Protein abundance in untreated primary human umbilical vein endothelial cells (HUVEC) (rows 1–273 of 5203)

Primary endothelial cells were isolated from the veins of human umbilical cords and grown in culture on gelatin in medium containing fetal calf serum, human serum and endothelial growth supplement. These untreated cells served as controls in a study of glyoxal, a reactive dicarbonyl that forms the advanced glycation end product carboxymethyllysine on proteins. Whole-cell protein content was measured by data-independent acquisition mass spectrometry.

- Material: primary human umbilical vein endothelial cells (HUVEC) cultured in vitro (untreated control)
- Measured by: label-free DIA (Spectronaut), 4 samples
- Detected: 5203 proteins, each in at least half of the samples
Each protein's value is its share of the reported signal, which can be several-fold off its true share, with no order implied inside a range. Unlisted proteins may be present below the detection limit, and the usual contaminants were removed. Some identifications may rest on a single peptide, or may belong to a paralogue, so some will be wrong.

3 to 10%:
- VIM (Vimentin) [P08670]

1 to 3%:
- ANXA2 (Annexin A2) [P07355]
- EEF1A1 (Elongation factor 1-alpha 1) [P68104]
- FLNB (Filamin-B) [O75369]
- GAPDH (Glyceraldehyde-3-phosphate dehydrogenase) [P04406]
- H2AC4/H2AC11/H2AC7/… (Histone H2A type 1-B/E) [P04908]
- H4C1 (Histone H4) [P62805]
- MYH9 (Myosin-9) [P35579]
- TUBB4B (Tubulin beta-4B chain) [P68371]

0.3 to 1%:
- ACTN1 (Alpha-actinin-1) [P12814]
- AHNAK (Neuroblast differentiation-associated protein AHNAK) [Q09666]
- ANXA1 (Annexin A1) [P04083]
- ANXA5 (Annexin A5) [P08758]
- ATP5F1B (ATP synthase F(1) complex subunit beta, mitochondrial) [P06576]
- CALR (Calreticulin) [P27797]
- CFL1 (Cofilin-1) [P23528]
- CLTC (Clathrin heavy chain 1) [Q00610]
- DYNC1H1 (Cytoplasmic dynein 1 heavy chain 1) [Q14204]
- EEF2 (Elongation factor 2) [P13639]
- ENO1 (Alpha-enolase) [P06733]
- FLNA (Filamin-A) [P21333]
- GSTP1 (Glutathione S-transferase P) [P09211]
- H2BC11/H2BC17/H2BC3/… (Histone H2B type 1-J) [P06899]
- H3C1 (Histone H3.1) [P68431]
- HSP90AB1 (Heat shock protein HSP 90-beta) [P08238]
- HSP90B1 (Endoplasmin) [P14625]
- HSPA5 (Endoplasmic reticulum chaperone BiP) [P11021]
- HSPA8 (Heat shock cognate 71 kDa protein) [P11142]
- HSPB1 (Heat shock protein beta-1) [P04792]
- HSPD1 (60 kDa heat shock protein, mitochondrial) [P10809]
- LGALS1 (Galectin-1) [P09382]
- LMNA (Prelamin-A/C) [P02545]
- MSN (Moesin) [P26038]
- NPM1 (Nucleophosmin) [P06748]
- P4HB (Protein disulfide-isomerase) [P07237]
- PDIA3 (Protein disulfide-isomerase A3) [P30101]
- PFN1 (Profilin-1) [P07737]
- PKM (Pyruvate kinase PKM) [P14618]
- PLEC (Plectin) [Q15149]
- PPIA (Peptidyl-prolyl cis-trans isomerase A) [P62937]
- PRDX1 (Peroxiredoxin-1) [Q06830]
- SERPINH1 (Serpin H1) [P50454]
- TGM2 (Protein-glutamine gamma-glutamyltransferase 2) [P21980]
- TMSB4X (Thymosin beta-4) [P62328]
- TXNDC5 (Thioredoxin domain-containing protein 5) [Q8NBS9]
- VCP (Transitional endoplasmic reticulum ATPase) [P55072]

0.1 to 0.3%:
- ACE (Angiotensin-converting enzyme) [P12821]
- ACTG1 (Actin, cytoplasmic 2) [P63261]
- ACTN4 (Alpha-actinin-4) [O43707]
- ALDOA (Fructose-bisphosphate aldolase A) [P04075]
- ANPEP (Aminopeptidase N) [P15144]
- ANXA6 (Annexin A6) [P08133]
- ARF3 (ADP-ribosylation factor 3) [P61204]
- ATP5F1A (ATP synthase F(1) complex subunit alpha, mitochondrial) [P25705]
- BAZ1A (Bromodomain adjacent to zinc finger domain protein 1A) [Q9NRL2]
- CALM1 (Calmodulin) [P62158]
- CANX (Calnexin) [P27824]
- CAV1 (Caveolin-1) [Q03135]
- CAVIN1 (Caveolae-associated protein 1) [Q6NZI2]
- CCT2 (T-complex protein 1 subunit beta) [P78371]
- CCT4 (T-complex protein 1 subunit delta) [P50991]
- CCT8 (T-complex protein 1 subunit theta) [P50990]
- CKAP4 (Cytoskeleton-associated protein 4) [Q07065]
- COPG2 (Coatomer subunit gamma-2) [Q9UBF2]
- CTSD (Cathepsin D) [P07339]
- DHX9 (ATP-dependent RNA helicase A) [Q08211]
- DLGAP5 (Disks large-associated protein 5) [Q15398]
- DPYSL5 (Dihydropyrimidinase-related protein 5) [Q9BPU6]
- EEF1G (Elongation factor 1-gamma) [P26641]
- EHD2 (EH domain-containing protein 2) [Q9NZN4]
- EIF4A1 (Eukaryotic initiation factor 4A-I) [P60842]
- EIF5A (Eukaryotic translation initiation factor 5A-1) [P63241]
- ENO2 (Gamma-enolase) [P09104]
- FKBP1A (Peptidyl-prolyl cis-trans isomerase FKBP1A) [P62942]
- FLNC (Filamin-C) [Q14315]
- FSCN1 (Fascin) [Q16658]
- GANAB (Neutral alpha-glucosidase AB) [Q14697]
- GDI2 (Rab GDP dissociation inhibitor beta) [P50395]
- GSTO1 (Glutathione S-transferase omega-1) [P78417]
- H1-3 (Histone H1.3) [P16402]
- H1-5 (Histone H1.5) [P16401]
- HNRNPA1L2 (Heterogeneous nuclear ribonucleoprotein A1-like 2) [Q32P51]
- HNRNPA2B1 (Heterogeneous nuclear ribonucleoproteins A2/B1) [P22626]
- HNRNPC (Heterogeneous nuclear ribonucleoproteins C1/C2) [P07910]
- HNRNPK (Heterogeneous nuclear ribonucleoprotein K) [P61978]
- HNRNPM (Heterogeneous nuclear ribonucleoprotein M) [P52272]
- HNRNPU (Heterogeneous nuclear ribonucleoprotein U) [Q00839]
- HSP90AA1 (Heat shock protein HSP 90-alpha) [P07900]
- HSPA1A/HSPA1B (Heat shock 70 kDa protein 1A) [P0DMV8]
- HSPA2 (Heat shock-related 70 kDa protein 2) [P54652]
- HSPA9 (Stress-70 protein, mitochondrial) [P38646]
- HSPE1 (10 kDa heat shock protein, mitochondrial) [P61604]
- HYOU1 (Hypoxia up-regulated protein 1) [Q9Y4L1]
- ILF3 (Interleukin enhancer-binding factor 3) [Q12906]
- IQGAP1 (Ras GTPase-activating-like protein IQGAP1) [P46940]
- KPNB1 (Importin subunit beta-1) [Q14974]
- LDHA (L-lactate dehydrogenase A chain) [P00338]
- LDHB (L-lactate dehydrogenase B chain) [P07195]
- MDH2 (Malate dehydrogenase, mitochondrial) [P40926]
- MVP (Major vault protein) [Q14764]
- MYH10 (Myosin-10) [P35580]
- MYH11 (Myosin-11) [P35749]
- MYL12B (Myosin regulatory light chain 12B) [O14950]
- MYL6 (Myosin light polypeptide 6) [P60660]
- MYOF (Myoferlin) [Q9NZM1]
- NCL (Nucleolin) [P19338]
- NME2 (Nucleoside diphosphate kinase B) [P22392]
- NUP205 (Nuclear pore complex protein Nup205) [Q92621]
- PDIA4 (Protein disulfide-isomerase A4) [P13667]
- PDIA6 (Protein disulfide-isomerase A6) [Q15084]
- PFKP (ATP-dependent 6-phosphofructokinase, platelet type) [Q01813]
- PGAM1 (Phosphoglycerate mutase 1) [P18669]
- PGK1 (Phosphoglycerate kinase 1) [P00558]
- PLS3 (Plastin-3) [P13797]
- PPIB (Peptidyl-prolyl cis-trans isomerase B) [P23284]
- PRDX6 (Peroxiredoxin-6) [P30041]
- PRKDC (DNA-dependent protein kinase catalytic subunit) [P78527]
- PSAP (Prosaposin) [P07602]
- PTBP1 (Polypyrimidine tract-binding protein 1) [P26599]
- RACK1 (Small ribosomal subunit protein RACK1) [P63244]
- RAN (GTP-binding nuclear protein Ran) [P62826]
- RCN1 (Reticulocalbin-1) [Q15293]
- RDX (Radixin) [P35241]
- RPL3 (Large ribosomal subunit protein uL3) [P39023]
- RPL4 (Large ribosomal subunit protein uL4) [P36578]
- RPL6 (Large ribosomal subunit protein eL6) [Q02878]
- RPL7 (Large ribosomal subunit protein uL30) [P18124]
- RPL7A (Large ribosomal subunit protein eL8) [P62424]
- RPLP0 (Large ribosomal subunit protein uL10) [P05388]
- RPN1 (Dolichyl-diphosphooligosaccharide--protein glycosyltransferase subunit 1) [P04843]
- RPS18 (Small ribosomal subunit protein uS13) [P62269]
- RPS2 (Small ribosomal subunit protein uS5) [P15880]
- RPS27A (Ubiquitin-ribosomal protein eS31 fusion protein) [P62979]
- RPS3 (Small ribosomal subunit protein uS3) [P23396]
- RPS3A (Small ribosomal subunit protein eS1) [P61247]
- RPS4X (Small ribosomal subunit protein eS4, X isoform) [P62701]
- RPS7 (Small ribosomal subunit protein eS7) [P62081]
- RPS9 (Small ribosomal subunit protein uS4) [P46781]
- RPSA (Small ribosomal subunit protein uS2) [P08865]
- S100A6 (Protein S100-A6) [P06703]
- SFPQ (Splicing factor, proline- and glutamine-rich) [P23246]
- SLC25A5 (ADP/ATP translocase 2) [P05141]
- SND1 (Staphylococcal nuclease domain-containing protein 1) [Q7KZF4]
- SPTAN1 (Spectrin alpha chain, non-erythrocytic 1) [Q13813]
- SPTBN1 (Spectrin beta chain, non-erythrocytic 1) [Q01082]
- TAGLN2 (Transgelin-2) [P37802]
- TKT (Transketolase) [P29401]
- TLN1 (Talin-1) [Q9Y490]
- TMSB10 (Thymosin beta-10) [P63313]
- TPI1 (Triosephosphate isomerase) [P60174]
- TUBB (Tubulin beta chain) [P07437]
- TUBB2A (Tubulin beta-2A chain) [Q13885]
- TUBB6 (Tubulin beta-6 chain) [Q9BUF5]
- UBA1 (Ubiquitin-like modifier-activating enzyme 1) [P22314]
- VAT1 (Synaptic vesicle membrane protein VAT-1 homolog) [Q99536]
- VCL (Vinculin) [P18206]
- VDAC1 (Non-selective voltage-gated ion channel VDAC1) [P21796]
- VWF (von Willebrand factor) [P04275]
- XRCC5 (X-ray repair cross-complementing protein 5) [P13010]
- XRCC6 (X-ray repair cross-complementing protein 6) [P12956]
- YWHAB (14-3-3 protein beta/alpha) [P31946]
- YWHAE (14-3-3 protein epsilon) [P62258]
- YWHAZ (14-3-3 protein zeta/delta) [P63104]

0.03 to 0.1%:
- ACLY (ATP-citrate synthase) [P53396]
- ACTR2 (Actin-related protein 2) [P61160]
- ALDH1A1 (Aldehyde dehydrogenase 1A1) [P00352]
- AP2B1 (AP-2 complex subunit beta) [P63010]
- CALD1 (Caldesmon) [Q05682]
- CALU (Calumenin) [O43852]
- CAP1 (Adenylyl cyclase-associated protein 1) [Q01518]
- CAPN2 (Calpain-2 catalytic subunit) [P17655]
- CAVIN2 (Caveolae-associated protein 2) [O95810]
- CCT3 (T-complex protein 1 subunit gamma) [P49368]
- CCT5 (T-complex protein 1 subunit epsilon) [P48643]
- CCT6A (T-complex protein 1 subunit zeta) [P40227]
- CCT7 (T-complex protein 1 subunit eta) [Q99832]
- CLIC1 (Chloride intracellular channel protein 1) [O00299]
- COPA (Coatomer subunit alpha) [P53621]
- COPB1 (Coatomer subunit beta) [P53618]
- CS (Citrate synthase, mitochondrial) [O75390]
- CTNNA1 (Catenin alpha-1) [P35221]
- CTSB (Cathepsin B) [P07858]
- DDX39B (Spliceosome RNA helicase DDX39B) [Q13838]
- DDX3Y (ATP-dependent RNA helicase DDX3Y) [O15523]
- DDX5 (Probable ATP-dependent RNA helicase DDX5) [P17844]
- DPYSL2 (Dihydropyrimidinase-related protein 2) [Q16555]
- DPYSL3 (Dihydropyrimidinase-related protein 3) [Q14195]
- EEF1D (Elongation factor 1-delta) [P29692]
- EIF3A (Eukaryotic translation initiation factor 3 subunit A) [Q14152]
- FASN (Fatty acid synthase) [P49327]
- FHIP2A (FHF complex subunit HOOK interacting protein 2A) [Q5W0V3]
- GNAI2 (Guanine nucleotide-binding protein G(i) subunit alpha-2) [P04899]
- GOT2 (Aspartate aminotransferase, mitochondrial) [P00505]
- GPI (Glucose-6-phosphate isomerase) [P06744]
- H2BC12/H2BC12L/H2BC5/… (Histone H2B type 1-K) [O60814]
- HADHA (Trifunctional enzyme subunit alpha, mitochondrial) [P40939]
- HADHB (Trifunctional enzyme subunit beta, mitochondrial) [P55084]
- HDLBP (Vigilin) [Q00341]
- HEXB (Beta-hexosaminidase subunit beta) [P07686]
- HK1 (Hexokinase-1) [P19367]
- HMGA1 (High mobility group protein HMG-I/HMG-Y) [P17096]
- HNRNPA0 (Heterogeneous nuclear ribonucleoprotein A0) [Q13151]
- HNRNPCL2/HNRNPCL3/HNRNPCL1/… (Heterogeneous nuclear ribonucleoprotein C-like 2) [B2RXH8]
- HNRNPD (Heterogeneous nuclear ribonucleoprotein D0) [Q14103]
- HNRNPH1 (Heterogeneous nuclear ribonucleoprotein H) [P31943]
- HNRNPL (Heterogeneous nuclear ribonucleoprotein L) [P14866]
- IPO5 (Importin-5) [O00410]
- ITGB1 (Integrin beta-1) [P05556]
- KRT18 (Keratin, type I cytoskeletal 18) [P05783]
- LMNB1 (Lamin-B1) [P20700]
- LRPPRC (Leucine-rich PPR motif-containing protein, mitochondrial) [P42704]
- MACF1 (Microtubule-actin cross-linking factor 1, isoforms 1/2/3/4/5) [Q9UPN3]
- MAP4 (Microtubule-associated protein 4) [P27816]
- MARCKS (Myristoylated alanine-rich C-kinase substrate) [P29966]
- MATR3 (Matrin-3) [P43243]
- MCAM (Cell surface glycoprotein MUC18) [P43121]
- MYO1C (Unconventional myosin-Ic) [O00159]
- NES (Nestin) [P48681]
- NONO (Non-POU domain-containing octamer-binding protein) [Q15233]
- PABPC1 (Polyadenylate-binding protein 1) [P11940]
- PARK7 (Parkinson disease protein 7) [Q99497]
- PCBP2 (Poly(rC)-binding protein 2) [Q15366]
- PECAM1 (Platelet endothelial cell adhesion molecule) [P16284]
- PGD (6-phosphogluconate dehydrogenase, decarboxylating) [P52209]
- PHB1 (Prohibitin 1) [P35232]
- PLOD2 (Procollagen-lysine,2-oxoglutarate 5-dioxygenase 2) [O00469]
- PNP (Purine nucleoside phosphorylase) [P00491]
- PPP2R1A (Serine/threonine-protein phosphatase 2A 65 kDa regulatory subunit A alpha isoform) [P30153]
- PRCP (Lysosomal Pro-X carboxypeptidase) [P42785]
- PRDX2 (Peroxiredoxin-2) [P32119]
- PRKCSH (Glucosidase 2 subunit beta) [P14314]
- PRPF8 (Pre-mRNA-processing-splicing factor 8) [Q6P2Q9]
- PTMA (Prothymosin alpha) [P06454]
- RAB1B (Ras-related protein Rab-1B) [Q9H0U4]
- RPL12 (Large ribosomal subunit protein uL11) [P30050]
- RPL13 (Large ribosomal subunit protein eL13) [P26373]
- RPL18 (Large ribosomal subunit protein eL18) [Q07020]
- RPL23 (Large ribosomal subunit protein uL14) [P62829]
- RPL27 (Large ribosomal subunit protein eL27) [P61353]
- RPL28 (Large ribosomal subunit protein eL28) [P46779]
- RPL31 (Large ribosomal subunit protein eL31) [P62899]
- RPL8 (Large ribosomal subunit protein uL2) [P62917]
- RPL9 (Large ribosomal subunit protein uL6) [P32969]
- RPLP1 (Large ribosomal subunit protein P1) [P05386]
- RPLP2 (Large ribosomal subunit protein P2) [P05387]
- RPN2 (Dolichyl-diphosphooligosaccharide--protein glycosyltransferase subunit 2) [P04844]
- RPS11 (Small ribosomal subunit protein uS17) [P62280]
- RPS13 (Small ribosomal subunit protein uS15) [P62277]
- RPS14 (Small ribosomal subunit protein uS11) [P62263]
- RPS15A (Small ribosomal subunit protein uS8) [P62244]
- RPS16 (Small ribosomal subunit protein uS9) [P62249]
- RPS19 (Small ribosomal subunit protein eS19) [P39019]
- RPS4Y1 (Small ribosomal subunit protein eS4, Y isoform 1) [P22090]
- RPS8 (Small ribosomal subunit protein eS8) [P62241]
- RRBP1 (Ribosome-binding protein 1) [Q9P2E9]
- S100A10 (Protein S100-A10) [P60903]
- SLC25A3 (Solute carrier family 25 member 3) [Q00325]
- STIP1 (Stress-induced-phosphoprotein 1) [P31948]
- STMN1 (Stathmin) [P16949]
- STOM (Stomatin) [P27105]
- SYNCRIP (Heterogeneous nuclear ribonucleoprotein Q) [O60506]
- TCP1 (T-complex protein 1 subunit alpha) [P17987]
- TPM3 (Tropomyosin alpha-3 chain) [P06753]
- TPM4 (Tropomyosin alpha-4 chain) [P67936]
- TRIM28 (Transcription intermediary factor 1-beta) [Q13263]
- TRIM4 (E3 ubiquitin-protein ligase TRIM4) [Q9C037]
- TUBA1A (Tubulin alpha-1A chain) [Q71U36]
- TUBB3 (Tubulin beta-3 chain) [Q13509]
- TUFM (Elongation factor Tu, mitochondrial) [P49411]
- TXNRD1 (Thioredoxin reductase 1, cytoplasmic) [Q16881]
- VDAC2 (Non-selective voltage-gated ion channel VDAC2) [P45880]
- WDR1 (WD repeat-containing protein 1) [O75083]
- ZFHX4 (Zinc finger homeobox protein 4) [Q86UP3]

Vimentin leads the list by a wide margin, followed by glycolytic enzymes (GAPDH, ENO1, PKM, ALDOA), core histones and cytoskeletal proteins such as filamins, non-muscle myosin MYH9 and tubulin. ER chaperones and folding enzymes (HSPA5, HSP90B1, PDIA3, CALR, P4HB, TXNDC5) are prominent, as expected for cells that secrete large amounts of matrix and membrane proteins. Annexins A1, A2 and A5 and galectin-1, all abundant in endothelial cells, also rank highly. Values are each protein's share of the total measured signal, not absolute amounts.